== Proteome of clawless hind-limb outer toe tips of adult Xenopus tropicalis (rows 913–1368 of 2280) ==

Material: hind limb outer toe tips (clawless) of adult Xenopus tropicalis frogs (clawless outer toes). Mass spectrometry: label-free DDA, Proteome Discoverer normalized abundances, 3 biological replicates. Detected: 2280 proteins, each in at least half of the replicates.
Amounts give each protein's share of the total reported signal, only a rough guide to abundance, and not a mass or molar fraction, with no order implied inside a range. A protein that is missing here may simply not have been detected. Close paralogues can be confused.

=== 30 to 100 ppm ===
A0A6I8PVP6 – TGc domain-containing protein
A0A6I8PXR6 – Ig-like domain-containing protein
A0A6I8RH99 – AP-2 complex subunit alpha
A0A6I8RUW0 – Multifunctional fusion protein
A0A6I8SA89 – UBC core domain-containing protein
A0A803J454 – Perlwapin-like
A0A803JY11 – Alpha-2-macroglobulin
A0A803K1I2 – PCI domain-containing protein
A0A803K2M3 – Cytochrome c domain-containing protein
A0A803K4F7 – peptidylprolyl isomerase
A0A803KCC3 – Pept_C1 domain-containing protein
abat – 4-aminobutyrate aminotransferase, mitochondrial [A0A6I8S717]
abce1 – ATP-binding cassette sub-family E member 1 [Q6GL91]
acad9 – Acyl-CoA dehydrogenase family member 9 [A0A803JIV0]
acadl – Long-chain specific acyl-CoA dehydrogenase, mitochondrial [A0A6I8R1Y6]
acadsb – Acyl-CoA dehydrogenase short/branched chain [F6VPL3]
aco1 – Cytoplasmic aconitate hydratase [B5DE51]
acot9 – Acyl-CoA thioesterase 9 [A0A6I8R0C7]
acp1 – Low molecular weight phosphotyrosine protein phosphatase [A0A6I8PKB6]
acsl6 – Crystallin lambda 1 [F6TDU7]
actl6a – Actin like 6A [A0A6I8S7U4]
actn3 – Actinin alpha 3 (gene/pseudogene) [A0A6I8RRP1]
adamts17 – Isocitrate dehydrogenase [F7D591]
adar – double-stranded RNA-specific adenosine deaminase isoform X3 [A0A8J1IQ55]
add1 – Adducin 1 [A0A6I8RBK7]
add3 – Adducin 3 [F6ZGA3]
adra1d – Procollagen C-endopeptidase enhancer [Q5CZL0]
adss1 – Adenylosuccinate synthetase isozyme 1 [Q6DIW6]
agmat-prov – Agmat-prov protein [Q5HZU7]
ak4 – Adenylate kinase 4, mitochondrial [A0A803JVY4]
aldh18a1 – Delta-1-pyrroline-5-carboxylate synthase [A0A6I8S8K0]
alyref – THO complex subunit 4 [Q28FB9]
ambp – Protein AMBP [Q6P2V8]
ap1b1 – AP complex subunit beta [A0A6I8SND5]
ap2m1 – AP-2 complex subunit mu [Q6P856]
apeh – Acylamino-acid-releasing enzyme [F7EDX7]
apex1 – DNA-(apurinic or apyrimidinic site) endonuclease [A0A803JZR4]
api5 – Apoptosis inhibitor 5 [A0A803JXB1]
apoc1 – Apolipoprotein C-I [A0A6I8R0U8]
apoh – Beta-2-glycoprotein 1 [A0A803J8P5]
appl2 – Adaptor protein, phosphotyrosine interacting with PH domain and leucine zipper 2 [A0A6I8QQW0]
arcn1 – Coatomer subunit delta [A0A803JJ66]
arf6 – ADP-ribosylation factor 6 [Q6P1V0]
arfip1 – arfaptin-1 isoform X5 [A0A8J0T1V3]
arhgdib – Rho GDP dissociation inhibitor (GDI) beta [Q6DF26]
arpc5l – Actin-related protein 2/3 complex subunit 5 [Q28CC5]
arvcf – ARVCF, delta catenin family member [A0A6I8RM84]
atp1a3 – Sodium/potassium-transporting ATPase subunit alpha [B1H2M4]
atp1b1 – Sodium/potassium-transporting ATPase subunit beta [Q5CZK9]
atp2a3 – Calcium-transporting ATPase [Q0V9S4]
atp5me – ATP synthase subunit e, mitochondrial [B3DLE6]
atp5mg – ATP synthase subunit [F6Z1X5]
atp6v1al – H(+)-transporting two-sector ATPase [A0A6I8R096]
atp6v1e1 – ATPase, H+ transporting, lysosomal 31kDa, V1 subunit E1 [F7B185]
auh – AU RNA-binding protein/enoyl-CoA hydratase [A0A803K634]
B4F730 – KIF7 protein
barhl2 – U6 snRNA-associated Sm-like protein LSm2 [Q5BL46]
bcat1 – Branched-chain-amino-acid aminotransferase [A0A803JSL7]
bckdha – 2-oxoisovalerate dehydrogenase subunit alpha [A0A8J0SRZ7]
bola2 – bolA family member 2 [A0A8J0QFU4]
bpnt1 – 3'(2'), 5'-bisphosphate nucleotidase 1 [F6TC68]
c1qbp – Complement component 1 Q subcomponent-binding protein, mitochondrial [F7C800]
cadm4 – Cell adhesion molecule 4 [A0A6I8SGV2]
cald1 – Caldesmon 1 [A0A803J246]
camk2g – calcium/calmodulin-dependent protein kinase [A0A8J0SRG1]
capn11 – calpain-11 isoform X1 [A0A8J1JI49]
capza2 – F-actin-capping protein subunit alpha [Q07GA5]
cast – Calpastatin [A0A8J1J0A2]
cbr1.3 – carbonyl reductase (NADPH) [B0BMA7]
cd109 – CD109 antigen [A0A6I8PMF1]
cd151 – CD151 molecule (Raph blood group) [A0A803KG14]
cd2ap – CD2-associated protein [B2GU86]
cd44 – CD44 antigen [F6PZ03]
cenpe – Centromere protein E [A0A803JAX9]
chad – Chondroadherin [F6Z775]
chmp4b – Charged multivesicular body protein 4b [Q6GL11]
cldn4 – Claudin [Q28IP0]
CLIC3 – CLIC3 protein [Q0IIS9]
clint1 – Clathrin interactor 1 [F6XMH8]
clpp – ATP-dependent Clp protease proteolytic subunit [F6WLE7]
cltb – Clathrin light chain [Q5XGH5]
cnmd – Chondromodulin [A0A6I8R0L6]
cnn1 – Calponin [Q5FVW2]
cnn3 – Calponin [A0A803KKP8]
cnot1 – CCR4-NOT transcription complex subunit 1 [A0A6I8R0I0]
cnpy1 – Canopy FGF-signaling regulator 1 [F6WI24]
cnpy2 – Canopy FGF-signaling regulator 2 [A0A803KH03]
cntn1 – Contactin-1 [A0A6I8SUU9]
col14a1 – collagen alpha-1(XIV) chain precursor [A0A8J0QC88]
col4a5 – collagen alpha-5(IV) chain isoform X1 [A0A8J0R3V1]
col5a1 – Collagen, type V, alpha 1 [F7C074]
cope – Coatomer subunit epsilon [A8E5W5]
cops4 – COP9 signalosome complex subunit 4 [A0A6I8QYC1]
coq9 – Ubiquinone biosynthesis protein COQ9, mitochondrial [Q5RJV0]
coro1a – Coronin [Q6DJ14]
cox2 – Cytochrome c oxidase subunit 2 [Q5G7I7]
cox4i1 – Cytochrome c oxidase subunit 4 [Q28HG6]
crkl – V-crk sarcoma virus CT10 oncogene homolog-like [Q6P8B4]
cse1l – Exportin-2 [B2GU98]
csnk1a1 – casein kinase I isoform X4 [A0A8J0SF65]
csnk2a1 – Casein kinase 2, alpha 1 polypeptide [A0A6I8PUC9]
csnk2b – Casein kinase II subunit beta [A0A6I8PKA9]
cstf2 – Cleavage stimulation factor, 3' pre-RNA, subunit 2 [A0A6I8Q2U4]
ctbp1 – C-terminal binding protein 1 [A0A6I8QCJ8]
ctsd – Cathepsin D [A0A6I8QD21]
cyct – Cytochrome c, testis-specific [Q6PBF4]
cyfip1 – Cytoplasmic FMR1-interacting protein [A0A6I8RU01]
dag1 – Dystroglycan 1 [B7ZTF0]
darmin – M20_dimer domain-containing protein [A0A803KJR8]
dars1 – Aspartate--tRNA ligase, cytoplasmic [A0A803KHA2]
dbi – Diazepam binding inhibitor (Dbi) [Q6PBE8]
dbnl – drebrin-like protein isoform X2 [A0A8J1J668]
dctn1 – Dynactin subunit 1 [A0A8J0SDU8]
ddost – Dolichyl-diphosphooligosaccharide--protein glycosyltransferase 48 kDa subunit [B1H3C9]
ddx1 – ATP-dependent RNA helicase DDX1 [A0A5S6MVR6]
ddx19b – RNA helicase [Q6P887]
ddx5 – Probable ATP-dependent RNA helicase DDX5 [F6VZH2]
ddx6 – Probable ATP-dependent RNA helicase ddx6 [Q0IHV9]
dgka – Diacylglycerol kinase [F7DBT3]
dhx15 – RNA helicase [A0A6I8PXH6]
dnaja2 – DnaJ heat shock protein family (Hsp40) member A2 [A0A803J8I4]
dnm2 – dynamin GTPase [A0A6I8QB59]
dnpep – Aspartyl aminopeptidase [A0A6I8SL22]
dync1li2 – Dynein light intermediate chain [A0A6I8S0L2]
dynlrb1 – Dynein light chain roadblock [A0A803KHJ5]
eci1 – Dodecenoyl-Coenzyme A delta isomerase (3,2 trans-enoyl-Coenzyme A isomerase) [F7CKL9]
eef2.2 – Eukaryotic Translation Elongation factor 2, gene 2 [Q5FVX0]
eftud2 – 116 kDa U5 small nuclear ribonucleoprotein component [Q5BL79]
ehd1 – EH domain-containing protein 1 [Q6DIP4]
eif1b – Eukaryotic Translation initiation factor 1B [Q6P8F5]
eif2s2 – Eukaryotic translation initiation factor 2 subunit beta [A0A803KHF0]
eif3d – Eukaryotic translation initiation factor 3 subunit D [Q6P8G0]
eif3e – Eukaryotic translation initiation factor 3 subunit E [A0A6I8RS04]
eif3j – Eukaryotic translation initiation factor 3 subunit J [A0A803KB29]
eif3l – Eukaryotic translation initiation factor 3 subunit L [A0A6I8PVS0]
eif4a3.1 – RNA helicase [A0A6I8Q7G6]
eif4e – Eukaryotic translation initiation factor 4E [F7D6P9]
eif4ebp2 – Eukaryotic translation initiation factor 4E-binding protein 2 [F7BX46]
eif4g1 – Eukaryotic translation initiation factor 4 gamma, 1 [F7CS15]
elob – Elongin B [Q6P7Z2]
emilin1 – EMILIN-1 [A4IH02]
emilin3 – EMILIN-3 [A0A6I8QBP2]
eml1 – Echinoderm microtubule-associated protein-like 1 [A0A6I8QI68]
eml2 – echinoderm microtubule-associated protein-like 1 isoform X1 [A0A8J1IRM5]
entpd2 – Ectonucleoside triphosphate diphosphohydrolase 2 [F7C9S9]
epb41l3 – band 4.1-like protein 3 isoform X12 [A0A8J0SH13]
eps15 – Epidermal growth factor receptor pathway substrate 15 [F7E426]
epx – myeloperoxidase [A0A8J0QNI7]
esrp1 – Epithelial splicing regulatory protein 1 [A0A8J0SMZ0]
etfdh – Electron transfer flavoprotein-ubiquinone oxidoreductase [A0A6I8R1S5]
f10 – MGC107878 protein [Q5FW21]
fahd2a – Fumarylacetoacetate hydrolase domain containing 2A [F6QF40]
fam120c – constitutive coactivator of PPAR-gamma-like protein 2 isoform X1 [A0A8J1ILA1]
fkbp3 – peptidylprolyl isomerase [Q28IB7]
fubp3 – Far upstream element binding protein 3 [A0A6I8PJF6]
fus – RNA-binding protein FUS isoform X3 [A0A8J1IRS2]
ganab – neutral alpha-glucosidase AB isoform X2 [A0A8J0QZ98]
gbf1 – Golgi-specific brefeldin A-resistance guanine nucleotide exchange factor 1 isoform X3 [A0A8J1JVN1]
gcat – Glycine C-acetyltransferase [A0A6I8Q0A2]
gcdh – Glutaryl-CoA dehydrogenase [A0A6I8S2A8]
gcsh – Glycine cleavage system H protein [Q63ZZ2]
gdi1 – Rab GDP dissociation inhibitor [A0A1B8Y2F0]
glipr2 – GLI pathogenesis-related 2 [F7C095]
glod4 – Glyoxalase domain containing 4 [A0A6I8PWI7]
glrx3 – Glutaredoxin-3 [A0A6I8QAL8]
glyr1 – Cytokine-like nuclear factor N-PAC [F7DKP1]
gmds – GDP-mannose 4,6-dehydratase [Q6P621]
gmpr2 – GMP reductase [A0A6I8Q9G3]
gmps – GMP synthase (glutamine-hydrolyzing) [A0A6I8QXB3]
gnai2 – Guanine nucleotide-binding protein (G protein), alpha-inhibiting activity polypeptide 2 [Q6P3M7]
gorasp1 – Golgi reassembly-stacking protein 1 [Q6GLD6]
gorasp2 – Golgi reassembly stacking protein 2 [F6T9T0]
grsf1 – G-rich RNA sequence-binding factor 1 [F6TH79]
h2ax.2 – Histone H2A [Q28E74]
h2az2 – Histone H2A.V [Q5BJ65]
h3-3a – Histone H3 [A9JTR4]
hapln1 – Hyaluronan and proteoglycan link protein 1 [F6QL53]
hcfc1 – host cell factor 1 isoform X1 [A0A8J0SLM0]
hmgb2 – High mobility group box 2 [F7AP92]
hmgn1 – High-mobility group nucleosome binding domain 1 [Q6P8C0]
hmgn3 – MGC89178 protein [A0A803KJI2]
hnrnpd – AUF1 [A0A803KL05]
hpcal1 – Hippocalcin-like protein 1 [Q28IM6]
hpd – 4-hydroxyphenylpyruvate dioxygenase [A0A6I8RXD8]
huwe1 – HECT-type E3 ubiquitin transferase [A0A8J1IR09]
iars1 – isoleucine--tRNA ligase [F6RT79]
ide – Insulin degrading enzyme [A0A6I8SBN7]
idh3b – Isocitrate dehydrogenase [B0BM21]
impdh1 – Inosine-5'-monophosphate dehydrogenase [F6RIF5]
inmt – Inmt protein [A8WGW6]
ipo5 – importin-5 isoform X1 [A0A8J0SG22]
itga2 – Integrin subunit alpha 2 [A0A6I8SH64]
itga5 – Integrin subunit alpha 5 [A0A6I8QAG8]
itgav – Integrin subunit alpha V [A0A6I8QRV8]
itih4 – Inter-alpha-trypsin inhibitor heavy chain family member 4 [A0A6I8SSC0]
ivd – Isovaleryl-CoA dehydrogenase, mitochondrial [A0A6I8QRW7]
kera – Keratocan [F6T4T4]
klc1 – Kinesin light chain [A0A6I8PNY7]
kng1 – Kininogen 1 [A0A6I8SU67]
kpna3 – Importin subunit alpha [Q28EX2]
krt12 – Krt12 protein [B0BMI8]
krt23 – Keratin 23 [A0A6I8R639]
krt78.9 – Krt5.4 protein [B1H309]
l3hypdh – trans-L-3-hydroxyproline dehydratase [A0A6I8RTI1]
lamb3 – Laminin subunit beta 3 [A0A6I8PQ22]
lars1 – leucine--tRNA ligase [A0A6I8SS83]
lasp1 – LIM and SH3 domain protein 1 [Q66KD2]
lims1 – LIM domain-containing protein [A0A6I8RE01]
LOC100125139 – LOC100125139 protein [A4QNC8]
LOC100127856 – Matrix metalloproteinase-18 [F7B6B2]
LOC100144965 – LOC100144965 protein [B0BM49]
LOC100485159 – Uncharacterized protein LOC100485159 isoform X2 [A0A8J0QMA9]
LOC100485344 – Prostaglandin reductase 1 [A0A8J1IN71]
LOC100486672 – Histone H2A [A0A803K4P0]
LOC100486968 – apoptosis-associated speck-like protein containing a CARD [A0A8J0R4J9]
LOC100488099 – Alcohol dehydrogenase 1A (class I), alpha polypeptide [A0A6I8SMI9]
LOC100488346 – Calcium-transporting ATPase [A0A8J1J4C1]
LOC100488770 – Uncharacterized protein LOC100488770 [A0A8J0QJC4]
LOC100492398 – loricrin isoform X5 [A0A8J1IQS8]
LOC100493076 – Uncharacterized protein LOC100493076 [A0A8J0QY25]
LOC100493121 – myosin-4 [A0A8J0SD97]
LOC100494108 – Acireductone dioxygenase [A0A8J1JLH6]
LOC100494201 – Phospholipase A2 inhibitor subunit gamma B [A0A1B8Y1L3]
LOC100496372 – Uncharacterized LOC100496372 [A0A803JD62]
LOC100496379 – Ficolin-1-B [A0A803K593]
LOC100497003 – Nicotinamide N-methyltransferase [A0A6I8RWS1]
LOC100497639 – Nicotinamide N-methyltransferase [A0A803JN68]
LOC100498318 – Cystatin-like [A0A803JCU4]
LOC100498522 – Probable 2-ketogluconate reductase [A0A6I8PWL3]
LOC100498635 – Uncharacterized protein LOC100498635 [A0A8J0R2Q6]
LOC101732809 – Cytochrome b-c1 complex subunit 7 [A0A8J0R571]
LOC101734099 – Complement C3 [F7DSM6]
LOC101734291 – von Willebrand factor A domain-containing protein 5A-like [A0A8J1K1U2]
LOC105946059 – Epoxide hydrolase [A0A803KF60]
LOC105946905 – integumentary mucin B.1 [A0A8J1JDZ8]
LOC108648061 – SCO-spondin [A0A8J1JXE2]
LOC116407649 – xenoxin-1-like [A0A8J1IWU3]
LOC116407999 – protein-glutamine gamma-glutamyltransferase E-like [A0A8J1IXZ2]
LOC116408062 – WAP four-disulfide core domain protein 5-like [A0A8J1IYK6]
LOC116408250 – Resistin-like beta [A0A6I8SGH2]
LOC116412419 – Urokinase plasminogen activator surface receptor [A0A803JA56]
LOC407938 – Dipeptidyl peptidase 1 [Q6NVR4]
LOC733498 – LOC733498 protein [Q0VFC3]
lpp – LIM domain containing preferred translocation partner in lipoma [A0A6I8SIM2]
lrpprc – Leucine-rich PPR motif-containing protein, mitochondrial [Q28C74]
lrrc40 – Leucine-rich repeat-containing protein 40 [A0A6I8RB40]
lsm3 – U6 snRNA-associated Sm-like protein LSm3 [A9JSD0]
lsm5 – U6 snRNA-associated Sm-like protein LSm5 [B4F6Z7]
lxn – Retinoic acid receptor responder (tazarotene induced) 1 [A0A6I8PVC1]
macroh2a1 – Core histone macro-H2A [Q5FWR2]
macroh2a2 – Core histone macro-H2A [A0A6I8SQL7]
mag – myelin-associated glycoprotein isoform X1 [A0A8J0R5Z3]
map1b – Microtubule-associated protein 1B [F7BYV6]
map4 – Microtubule-associated protein [A0A8J1JSZ0]
mapk14 – mitogen-activated protein kinase [A0A6I8Q7W0]
marcks – Myristoylated alanine-rich protein kinase C substrate [Q28ES5]
marveld1 – Dihydropyrimidinase [F6UBT2]
mbp – Myelin basic protein [F6QFU6]
mcts1 – Malignant T-cell-amplified sequence 1 [Q6DER1]
mcu – Calcium uniporter protein [A0A6I8SHG3]
me1 – Malic enzyme [A0A6I8S9Q0]
me2 – Malic enzyme [Q5EC53]
me3 – Malic enzyme [A0A6I8Q7X5]
memo1 – Protein MEMO1 [A0A6I8Q1X7]
metap1 – Methionine aminopeptidase [A0A8J0T1U8]
mgc147226 – RNA-binding motif protein X-linked [F6ZWI8]
mgc79752 – Mgc79752 protein [A0A6I8PS35]
mgp – Matrix Gla protein [A0A803K263]
mgst3 – Microsomal Glutathione S-transferase 3 [Q6DDA5]
mmp2 – 72 kDa type IV collagenase [A0A6I8Q3S9]
mpn-prov – Mpn-prov protein [Q5FVY7]
mpst – Sulfurtransferase [Q6DK76]
mtx2 – Metaxin 2 [F6VY47]
myg1 – MYG1 exonuclease [A0A803JH35]
mylk – myosin light chain kinase, smooth muscle isoform X4 [A0A8J1IV95]
nampt – Nicotinamide phosphoribosyltransferase [A0A6I8QYC2]
napa – N-ethylmaleimide-sensitive factor attachment protein, alpha [Q5M8J7]
nars1 – asparagine--tRNA ligase [A0A6I8RDS8]
nasp – Nuclear autoantigenic sperm protein (histone-binding) [A0A6I8SGT2]
naxe – NAD(P)H-hydrate epimerase [A0A5S6NBZ0]
nckap1 – NCK-associated protein 1 [A0A6I8R4E2]
ndufa10 – NADH dehydrogenase [ubiquinone] 1 alpha subcomplex subunit 10, mitochondrial [Q5M8K6]
ndufa5 – NADH dehydrogenase [ubiquinone] 1 alpha subcomplex subunit 5 [Q28BN5]
ndufab1 – Acyl carrier protein [Q6AZL3]
ndufs3 – NADH dehydrogenase [ubiquinone] iron-sulfur protein 3, mitochondrial [Q28H74]
necap2 – LOC100037850 protein [A2VCZ1]
nomo3 – NODAL modulator 3 [F6QRK4]
nono – Non-POU domain-containing, octamer-binding [A0A803JCL3]
nop56 – NOP56 ribonucleoprotein [F7E7W2]
nucb2 – Nucleobindin 2 [Q5EB33]
nudt21 – Cleavage and polyadenylation specificity factor subunit 5 [Q28J89]
ociad2 – Novel protein similar to ovarian carcinoma immunoreactive antigen (OCIA) [Q28G09]
ogt – UDP-N-acetylglucosamine--peptide N-acetylglucosaminyltransferase 110 kDa subunit [A0A6I8SUJ2]
ostf1 – Osteoclast-stimulating factor 1 [Q28H57]
otos – LOC100124976 protein [A4IIA9]
oxct1 – Succinyl-CoA:3-ketoacid-coenzyme A transferase [Q66KJ2]
oxsr1 – non-specific serine/threonine protein kinase [A0A6I8R4D5]
pafah1b1 – Lissencephaly-1 homolog [A0A6I8R3F2]
pafah1b3 – Platelet-activating factor acetylhydrolase 1b catalytic subunit 3 [Q6DIU3]
pak2 – non-specific serine/threonine protein kinase [A0A8J0QMG0]
palm3 – Paralemmin 3 [A0A803K4Y0]
papss1 – bifunctional 3'-phosphoadenosine 5'-phosphosulfate synthase 1 isoform X1 [A0A8J1J7K1]
parva – Parvin alpha [A0A803JE86]
pcbd1 – 4a-hydroxytetrahydrobiopterin dehydratase [Q640A1]
pccb – Propionyl-CoA carboxylase subunit beta [F6T2S5]
pck2 – phosphoenolpyruvate carboxykinase (GTP) [A0A8J0SHA1]
pcsk6 – Proprotein convertase subtilisin/kexin type 6 [A0A7D9NJT7]
pcyox1 – Prenylcysteine oxidase 1 [A0A803KLA0]
pdxdc1 – Pyridoxal-dependent decarboxylase domain containing 1 [A0A6I8QZT1]
pea15 – Astrocytic phosphoprotein PEA-15 [A0A8J0SMI1]
pfkp – ATP-dependent 6-phosphofructokinase [Q6P4Y8]
pgam2 – Phosphoglycerate mutase [F6ZRC3]
pglyrp2 – Peptidoglycan recognition protein 2 [A0A803K4V7]
pitpnb – Phosphatidylinositol transfer protein, beta [Q6P895]
plcd3 – Phosphoinositide phospholipase C [A0A8J1J1A0]
plg – Plasminogen [A0A6I8SG02]
pmp2 – Fatty acid-binding protein, adipocyte [A9UMU9]
pnliprp3 – Triacylglycerol lipase [A0A8J1JXC7]
postn – Periostin, osteoblast specific factor [A0A6I8RT64]
ppa1 – inorganic diphosphatase [F6PVD4]
ppid – Peptidylprolyl isomerase D (cyclophilin D) [F6RM88]
ppm1a – Protein phosphatase, Mg2+/Mn2+-dependent 1A [A0A803JME5]
ppm1b – Protein phosphatase, Mg2+/Mn2+-dependent 1B [A0A803JAJ1]
ppp1cb – Serine/threonine-protein phosphatase PP1-beta catalytic subunit [Q5I085]
ppp2cb – Serine/threonine-protein phosphatase [Q6GLE6]
ppp2r2a – Serine/threonine-protein phosphatase 2A 55 kDa regulatory subunit B [Q5XGH9]
ppt1 – Palmitoyl-protein thioesterase 1 [Q6DEU7]
prkaca – cAMP-dependent protein kinase [A0A6I8R2A6]
prmt1 – type I protein arginine methyltransferase [A0A8J0SQF2]
prxl2b – Prostamide/prostaglandin F synthase [A0A6I8PUD9]
psmb5 – Proteasome subunit beta [A0A6I8R356]
psmd3 – Proteasome 26S subunit, non-ATPase 3 [F6YQ90]
psmd4 – 26S proteasome non-ATPase regulatory subunit 4 [A0A803K6G3]
psmd6 – 26S proteasome non-ATPase regulatory subunit 6 [Q6P2Y7]
Psmd7 – Psmd7 protein [Q6DDC1]
psmd8 – 26S proteasome non-ATPase regulatory subunit 8 [A0A6I8Q434]
psme2 – Proteasome activator subunit 2 [A0A803KKG9]
ptma – Prothymosin alpha [Q5BL59]
ptx3 – Pentraxin 3 [F6VKJ0]
puf60 – Poly(U) binding splicing factor 60KDa [F7BLC7]
pura – Purine-rich element-binding protein A [A0A803KG36]
pycr1 – Pyrroline-5-carboxylate reductase [A0A6I8Q7R4]
rab25 – RAB25, member RAS oncogene family [Q66KL6]
rab5b – RAB5B, member RAS oncogene family [F7CJ19]
rab5c – RAB5C, member RAS oncogene family [Q28GT2]
rab6a – RAB6A, member RAS oncogene family [A0A803J357]
ralb – small monomeric GTPase [A4IHU1]
rangap1 – Ran GTPase-activating protein 1 [B1H2L8]
rap1a – RAP1A, member of RAS oncogene family [F6ZE26]
rbm39 – RNA-binding protein 39 isoform X2 [A0A8J0SX69]
rbms1 – RNA binding motif, single stranded interacting protein 1 [A0A6I8RY23]
reep5 – Receptor expression-enhancing protein [Q5M8K7]
rnpep – Arginyl aminopeptidase (Aminopeptidase B) [Q6NVR0]
rpia – ribose-5-phosphate isomerase [A0A6I8RPG6]
rpl37a – 60S ribosomal protein L37a [Q6AZL0]
rps28p9 – 40S ribosomal protein S28 [Q0VGV3]
rrbp1 – ribosome-binding protein 1 isoform X2 [A0A8J1JLK1]
rsu1 – Ras suppressor protein 1 [A0A803J9W9]
rtraf – RNA transcription, translation and transport factor protein [A0A8J0QSU5]
ruvbl2 – RuvB-like helicase [F6V8F8]
samm50 – Sorting and assembly machinery component 50 homolog [Q6P806]
sardh – Sarcosine dehydrogenase [A0A803JPZ6]
sdhb – Succinate dehydrogenase [ubiquinone] iron-sulfur subunit, mitochondrial [A0A803KFL7]
sec31a – protein transport protein Sec31A isoform X5 [A0A8J0SZT5]
sec31b – HMG box-containing protein 4 [F7BHH7]
sec61a1 – Sec61 alpha 1 subunit (S. cerevisiae) [Q6GLE4]
selenow2 – selenoprotein W2 [A0A8J0QH51]
septin8 – Septin [A0A8J1J8T7]
serpina10 – Serpin peptidase inhibitor, clade A (alpha-1 antiproteinase, antitrypsin), member 10 [A0A6I8Q3N7]
serpina3k – Serine (or cysteine) proteinase inhibitor, clade A, member 3K [A0A7D9NL65]
serpinb6 – Serpin family B member 6 [A0A803JPP1]
serpind1 – MGC107849 protein [Q5FW33]
sf3a1 – splicing factor 3A subunit 1 isoform X2 [A0A8J1IPG9]
sf3a3 – Splicing factor 3A subunit 3 [F7DSS2]
sf3b3 – Splicing factor 3b subunit 3 [A0A6I8QV33]
sh3gl1 – SH3-domain GRB2-like 1 [Q6P836]
sh3glb1 – Endophilin-B1 [A0A6I8RB67]
sirt2 – Sirtuin 2 [F6U8M9]
skp1 – S-phase kinase-associated protein 1 [A0A803KII3]
slc25a3 – Phosphate carrier protein, mitochondrial [A0A6I8RKF7]
slc44a2 – Choline transporter-like protein [A0A6I8R4V8]
snrpb – Small nuclear ribonucleoprotein-associated protein [Q6NX14]
snrpd2 – Small nuclear ribonucleoprotein Sm D2 [Q6DDC4]
snrpd3 – Small nuclear ribonucleoprotein Sm D3 [Q28GL5]
snrpf – Sm protein F [Q6DET8]
snrpg – Small nuclear ribonucleoprotein G [F7DH96]
sntb2 – LOC100145613 protein [B1H3F0]
snx2 – Sorting nexin-2 [A0A6I8SNR6]
snx3 – Sorting nexin-3 [F7AZV5]
spr – Sepiapterin reductase [B0BML7]
sptb – Spectrin beta chain [A0A6I8SUV8]
srm – Spermidine synthase [A0A6I8PTN9]
srp54 – Signal recognition particle 54 kDa protein [Q6P862]
srp72 – Signal recognition particle subunit SRP72 [A0A6I8PU90]
srpx – Sushi repeat containing protein X-linked [F7B286]
srsf5 – Serine/arginine-rich splicing factor 5 [Q6DK94]
srsf7 – Serine/arginine-rich splicing factor 7 [A0A6I8QBZ7]
srsf9 – Serine/arginine-rich-splicing factor 9 [A0A803KIE9]
ssb – Sjogren syndrome antigen B [Q6NY13]
stom – Stomatin [A0A803K5Z0]
stoml2 – MGC69303 protein [Q6GLC6]
strap – Serine/threonine kinase receptor-associated protein [A0A803JAE0]
strn – Striatin [A0A6I8SGM2]
suclg2 – Succinate--CoA ligase [A0A1B8YAJ2]
synj2bp – Synaptojanin 2 binding protein [A9JTW3]
sypl1 – Synaptophysin-like 1 [Q6P622]
tardbp – TAR DNA-binding protein 43 [Q28F51]
tjp2 – Tight junction protein 2 [A0A6I8S4M3]
tln2 – Talin 2 [F6TBH4]
tm2d3 – Thioredoxin-like 1 [F6RTD9]
tmpo – thymopoietin isoform X4 [A0A8J0SGU3]
tmx1 – Novel protein containing thioredoxin domain [Q28E07]
tnni2 – troponin I, fast skeletal muscle isoform X2 [A0A8J0SJZ4]
tns1 – Tensin 1 [A0A803JR16]
tollip – Toll-interacting protein [Q6DFR0]
tom1 – Target of myb1 (Chicken) [Q28D28]
tomm70 – Translocase of outer mitochondrial membrane 70 [A0A6I8RA89]
tpd52l2 – tumor protein D54 isoform X1 [A0A8J1IWR8]
tpm1 – tropomyosin alpha-1 chain isoform X5 [A0A8J0SIH7]
tppp3 – Tubulin polymerization-promoting protein family member 3 [A4IIY2]
trim28 – Tripartite motif-containing 28 [A0A6I8RL88]
ttn – titin isoform X3 [A0A8J1IT54]
ttr – Transthyretin [A0A803JDQ2]
tubb1 – Tubulin beta chain [A0A803KC07]
tubb6 – Tubulin beta chain [G1K3L3]
twf2 – Twf2 protein [Q0VFJ9]
uba5 – Ubiquitin-like modifier-activating enzyme 5 [Q6GLG7]
ubb – polyubiquitin-B isoform X1 [A0A8J0SFF2]
ube2d3 – Ubiquitin conjugating enzyme E2 D3 [A0A6I8Q6P0]
ube2l3 – Ubiquitin conjugating enzyme E2 L3 [A0A6I8S9G6]
uchl5 – Ubiquitin carboxyl-terminal hydrolase [A0A6I8R594]
ufd1 – Ubiquitin fusion degradation 1 like [F6TDH6]
ugdh – UDP-glucose 6-dehydrogenase [Q6DK74]
uggt1 – UDP-glucose:glycoprotein glucosyltransferase 1 isoform X3 [A0A8J0QRZ4]
ugp2 – UTP--glucose-1-phosphate uridylyltransferase [A0A6I8R1J9]
uso1 – General vesicular transport factor p115 [A0A6I8S1T7]
usp10 – Ubiquitin carboxyl-terminal hydrolase [A0A8J0SJR9]
usp14 – Ubiquitin carboxyl-terminal hydrolase [A0A6I8QN69]
usp7 – Ubiquitin carboxyl-terminal hydrolase 7 [A0A6I8SNJ5]
utrn – Utrophin [A0A6I8QGB1]
vapb – VAMP (vesicle-associated membrane protein)-associated protein B and C [Q6P7K7]
vars1 – Valine--tRNA ligase [A0A6I8RI98]
vasp – Vasodilator-stimulated phosphoprotein [Q66IM2]
vps29 – Vacuolar protein sorting-associated protein 29 [Q6DEU3]
vsnl1 – Visinin-like protein 1 [A0A803K914]
XB22169562 – Uncharacterized CMD superfamily member [A0A6I8PY78]
XB5806080 – Immununoglobulin light chain [A0A6I8PV81]
XB5889096 – Myosin-binding protein C, fast-type-like [A0A6I8R118]
XB5894820 – LOC100135146 protein [A9JSE2]
XENTR_v90025802mg – Tripartite motif containing 62 [A0A803KLG7]
XENTR_v90027135mg – M20_dimer domain-containing protein [A0A1B8YA37]
XENTR_v900276441mg – ZnF_CDGSH domain-containing protein [A0A1B8XU39]
xpo1 – Exportin 1 [A0A6I8SY90]
znf185 – zinc finger protein 185 isoform X10 [A0A8J1IRT9]
znf326 – DBIRD complex subunit ZNF326 isoform X1 [A0A8J0SIK0]
znf608 – U6 snRNA-associated Sm-like protein LSm8 [F6VGY7]